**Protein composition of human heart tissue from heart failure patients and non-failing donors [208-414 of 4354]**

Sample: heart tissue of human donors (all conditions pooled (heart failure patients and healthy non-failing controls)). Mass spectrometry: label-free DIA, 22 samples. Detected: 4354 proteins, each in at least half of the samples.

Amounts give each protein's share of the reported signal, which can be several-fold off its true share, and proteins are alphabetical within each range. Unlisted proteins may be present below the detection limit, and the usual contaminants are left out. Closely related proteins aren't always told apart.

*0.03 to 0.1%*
Gene name	Name
ABLIM1	Actin-binding LIM protein 1
ACOT1	Acyl-coenzyme A thioesterase 1
ADH5	Alcohol dehydrogenase class-3
ADPRHL1	Inactive ADP-ribosyltransferase ARH2
AFG3L2	Mitochondrial inner membrane m-AAA protease component AFG3L2
AK3	GTP:AMP phosphotransferase AK3, mitochondrial
AK4	Adenylate kinase 4, mitochondrial
AKR1B1	Aldo-keto reductase family 1 member B1
ALDH2	Aldehyde dehydrogenase, mitochondrial
ANXA11	Annexin A11
ANXA2	Annexin A2
ANXA5	Annexin A5
ANXA6	Annexin A6
APOA1	Apolipoprotein A-I
APOH	Beta-2-glycoprotein 1
APOO	MICOS complex subunit MIC26
ARL6IP5	PRA1 family protein 3
ASAH1	Acid ceramidase
ATP1A3	Sodium/potassium-transporting ATPase subunit alpha-3
ATP1B1	Sodium/potassium-transporting ATPase subunit beta-1
ATP5F1D	ATP synthase F(1) complex subunit delta, mitochondrial
ATP5IF1	ATPase inhibitor, mitochondrial
ATP5MJ	ATP synthase F(0) complex subunit j, mitochondrial
ATP5MK	ATP synthase F(0) complex subunit k, mitochondrial
BCAT2	Branched-chain-amino-acid aminotransferase, mitochondrial
BDH1	D-beta-hydroxybutyrate dehydrogenase, mitochondrial
CAMK2D	Calcium/calmodulin-dependent protein kinase type II subunit delta
CAV1	Caveolin-1
CD36	Platelet glycoprotein 4
CD59	CD59 glycoprotein
CFL2	Cofilin-2
CHCHD3	MICOS complex subunit MIC19
CKB	Creatine kinase B-type
COL3A1	Collagen alpha-1(III) chain
COX7A1	Cytochrome c oxidase subunit 7A1, mitochondrial
CPT1B	Carnitine O-palmitoyltransferase 1, muscle isoform
CRIP2	Cysteine-rich protein 2
CRYM	Ketimine reductase mu-crystallin
CTSB	Cathepsin B
CYB5R3	NADH-cytochrome b5 reductase 3
DCN	Decorin
DCXR	L-xylulose reductase
DEFA1	Neutrophil defensin 1
DLAT	Dihydrolipoyllysine-residue acetyltransferase component of pyruvate dehydrogenase complex, mitochondrial
DPT	Dermatopontin
DPYSL2	Dihydropyrimidinase-related protein 2
DSP	Desmoplakin
ECHS1	Enoyl-CoA hydratase, mitochondrial
ECI1	Enoyl-CoA delta isomerase 1, mitochondrial
ECPAS	Proteasome adapter and scaffold protein ECM29
EEF2	Elongation factor 2
ELN	Elastin
ENO1	Alpha-enolase
ESD	S-formylglutathione hydrolase
ETFDH	Electron transfer flavoprotein-ubiquinone oxidoreductase, mitochondrial
FABP4	Fatty acid-binding protein, adipocyte
FABP5	Fatty acid-binding protein 5
FAM162A	Protein FAM162A
FGB	Fibrinogen beta chain
FTH1	Ferritin heavy chain
FUNDC2	FUN14 domain-containing protein 2
GATD3	Glutamine amidotransferase-like class 1 domain-containing protein 3, mitochondrial
GLUD1	Glutamate dehydrogenase 1, mitochondrial
GPD1L	Glycerol-3-phosphate dehydrogenase 1-like protein
GPNMB	Transmembrane glycoprotein NMB
GSTO1	Glutathione S-transferase omega-1
GSTP1	Glutathione S-transferase P
GYG1	Glycogenin-1
H1-0	Histone H1.0
H1-2	Histone H1.2
H3-7	Histone H3-7
HIBADH	3-hydroxyisobutyrate dehydrogenase, mitochondrial
HINT1	Adenosine 5'-monophosphoramidase HINT1
HPX	Hemopexin
HSDL2	Hydroxysteroid dehydrogenase-like protein 2
HSP90AA1	Heat shock protein HSP 90-alpha
HSP90B1	Endoplasmin
HSPA5	Endoplasmic reticulum chaperone BiP
HSPB6	Heat shock protein beta-6
IDH3A	Isocitrate dehydrogenase [NAD] subunit alpha, mitochondrial
IDH3B	Isocitrate dehydrogenase [NAD] subunit beta, mitochondrial
IDH3G	Isocitrate dehydrogenase [NAD] subunit gamma, mitochondrial
IGHA1	Immunoglobulin heavy constant alpha 1
IGLC3	Immunoglobulin lambda constant 3
KGD4	Alpha-ketoglutarate dehydrogenase component 4
LAMA2	Laminin subunit alpha-2
LAMB2	Laminin subunit beta-2
LAMC1	Laminin subunit gamma-1
MAOA	Amine oxidase [flavin-containing] A
MIX23	Protein MIX23
MPC1	Mitochondrial pyruvate carrier 1
MT-ATP6	ATP synthase F(0) complex subunit a
MYH6	Myosin-6
MYL6	Myosin light polypeptide 6
NDUFA10	NADH dehydrogenase [ubiquinone] 1 alpha subcomplex subunit 10, mitochondrial
NDUFA2	NADH dehydrogenase [ubiquinone] 1 alpha subcomplex subunit 2
NDUFA7	NADH dehydrogenase [ubiquinone] 1 alpha subcomplex subunit 7
NDUFA8	NADH dehydrogenase [ubiquinone] 1 alpha subcomplex subunit 8
NDUFB5	NADH dehydrogenase [ubiquinone] 1 beta subcomplex subunit 5, mitochondrial
NDUFB6	NADH dehydrogenase [ubiquinone] 1 beta subcomplex subunit 6
NDUFS2	NADH dehydrogenase [ubiquinone] iron-sulfur protein 2, mitochondrial
NDUFS4	NADH dehydrogenase [ubiquinone] iron-sulfur protein 4, mitochondrial
NDUFS5	NADH dehydrogenase [ubiquinone] iron-sulfur protein 5
NDUFS8	NADH dehydrogenase [ubiquinone] iron-sulfur protein 8, mitochondrial
NDUFV2	NADH dehydrogenase [ubiquinone] flavoprotein 2, mitochondrial
NID1	Nidogen-1
NID2	Nidogen-2
OPA1	Dynamin-like GTPase OPA1, mitochondrial
ORM1	Alpha-1-acid glycoprotein 1
PCMT1	Protein-L-isoaspartate(D-aspartate) O-methyltransferase
PDLIM1	PDZ and LIM domain protein 1
PGAM2	Phosphoglycerate mutase 2
PGM5	Phosphoglucomutase-like protein 5
PKP2	Plakophilin-2
PLEC	Plectin
PRDX5	Peroxiredoxin-5, mitochondrial
PRKAR1A	cAMP-dependent protein kinase type I-alpha regulatory subunit
RAN	GTP-binding nuclear protein Ran
RAP1B	Ras-related protein Rap-1b
RPS18	Small ribosomal subunit protein uS13
SAMM50	Sorting and assembly machinery component 50 homolog
SERPINA3	Alpha-1-antichymotrypsin
SERPINB6	Serpin B6
SGCD	Delta-sarcoglycan
SLC25A12	Electrogenic aspartate/glutamate antiporter SLC25A12, mitochondrial
SLC25A20	Mitochondrial carnitine/acylcarnitine carrier protein
SLC25A5	ADP/ATP translocase 2
SMYD1	Histone-lysine N-methyltransferase SMYD1
SORBS1	Sorbin and SH3 domain-containing protein 1
SRL	Sarcalumenin
SSBP1	Single-stranded DNA-binding protein, mitochondrial
SUCLG2	Succinate--CoA ligase [GDP-forming] subunit beta, mitochondrial
TCAP	Telethonin
TINAGL1	Tubulointerstitial nephritis antigen-like
TPP1	Tripeptidyl-peptidase 1
TUBA4A	Tubulin alpha-4A chain
TUBB	Tubulin beta chain
UGP2	UTP--glucose-1-phosphate uridylyltransferase
VCL	Vinculin
VTN	Vitronectin
WDR1	WD repeat-containing protein 1
XIRP1	Xin actin-binding repeat-containing protein 1
YWHAE	14-3-3 protein epsilon
YWHAG	14-3-3 protein gamma
YWHAZ	14-3-3 protein zeta/delta

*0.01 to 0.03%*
Symbol	Protein name
ACOT13	Acyl-coenzyme A thioesterase 13
ACTN4	Alpha-actinin-4
ALDH9A1	4-trimethylaminobutyraldehyde dehydrogenase
AMBP	Protein AMBP
ARHGDIA	Rho GDP-dissociation inhibitor 1
AUH	Methylglutaconyl-CoA hydratase, mitochondrial
BSG	Basigin
CANX	Calnexin
CAPZB	F-actin-capping protein subunit beta
CAVIN2	Caveolae-associated protein 2
CDH13	Cadherin-13
CDH2	Cadherin-2
COQ9	Ubiquinone biosynthesis protein COQ9, mitochondrial
CRAT	Carnitine O-acetyltransferase
CSTB	Cystatin-B
DBT	Lipoamide acyltransferase component of branched-chain alpha-keto acid dehydrogenase complex, mitochondrial
DDT	D-dopachrome decarboxylase
EHD2	EH domain-containing protein 2
EHD3	EH domain-containing protein 3
FBN2	Fibrillin-2
FGA	Fibrinogen alpha chain
FGG	Fibrinogen gamma chain
FKBP1A	Peptidyl-prolyl cis-trans isomerase FKBP1A
GC	Vitamin D-binding protein
GLO1	Lactoylglutathione lyase
GNB2	Guanine nucleotide-binding protein G(I)/G(S)/G(T) subunit beta-2
GPX3	Glutathione peroxidase 3
GSTM2	Glutathione S-transferase Mu 2
GYS1	Glycogen [starch] synthase, muscle
HNRNPA2B1	Heterogeneous nuclear ribonucleoproteins A2/B1
JUP	Junction plakoglobin
MACROD1	ADP-ribose glycohydrolase MACROD1
MFAP5	Microfibrillar-associated protein 5
MPC2	Mitochondrial pyruvate carrier 2
MSN	Moesin
MT-ND5	NADH-ubiquinone oxidoreductase chain 5
MTCH2	Mitochondrial carrier homolog 2
MYH9	Myosin-9
NDUFA1	NADH dehydrogenase [ubiquinone] 1 alpha subcomplex subunit 1
NDUFA5	NADH dehydrogenase [ubiquinone] 1 alpha subcomplex subunit 5
OGN	Mimecan
PDIA3	Protein disulfide-isomerase A3
PHPT1	14 kDa phosphohistidine phosphatase
PPIB	Peptidyl-prolyl cis-trans isomerase B
PPIF	Peptidyl-prolyl cis-trans isomerase F, mitochondrial
PRKACA	cAMP-dependent protein kinase catalytic subunit alpha
PSAP	Prosaposin
PSMA1	Proteasome subunit alpha type-1
PYGM	Glycogen phosphorylase, muscle form
RAB11B	Ras-related protein Rab-11B
RHOC	Rho-related GTP-binding protein RhoC
RPL13	Large ribosomal subunit protein eL13
RPL6	Large ribosomal subunit protein eL6
RPS15A	Small ribosomal subunit protein uS8
RPS3A	Small ribosomal subunit protein eS1
SCO1	Protein SCO1 homolog, mitochondrial
SLMAP	Sarcolemmal membrane-associated protein
SPTAN1	Spectrin alpha chain, non-erythrocytic 1
SPTBN1	Spectrin beta chain, non-erythrocytic 1
ST13	Hsc70-interacting protein
TMOD1	Tropomodulin-1
UQCRH	Cytochrome b-c1 complex subunit 6, mitochondrial